## PF3D7_1357500, DNA helicase, putative in Plasmodium falciparum [Q8IDD0]

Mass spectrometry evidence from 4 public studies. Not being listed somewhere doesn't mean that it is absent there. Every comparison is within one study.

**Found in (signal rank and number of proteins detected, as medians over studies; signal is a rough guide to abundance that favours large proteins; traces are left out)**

gametocytes; #1300 of 4300 (1 study)
stage V gametocytes; #1600 of 2300 (1 study)
asexual blood stage (Plasmodium falciparum with Homo sapiens); #2600 of 5900 (1 study)
cultured cells; #2400 of 3800 (2 studies, 2100 to 2800)

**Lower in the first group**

Plasmodium falciparum parasites in cultured human red blood cells, whole cell lysate; GID2 knockout vs wild type: 1.9x (n=5)
Plasmodium falciparum IGP2 gametocytes in cultured human red blood cells; DPL deletion vs wild type, day 6: 1.9x (n=4)
Plasmodium falciparum IGP2 gametocytes in cultured human red blood cells; DPL deletion vs wild type, day 9: 3.3x (n=4)
Plasmodium falciparum IGP2 gametocytes in cultured human red blood cells; DPL deletion vs wild type, day 12: 3.9x (n=4)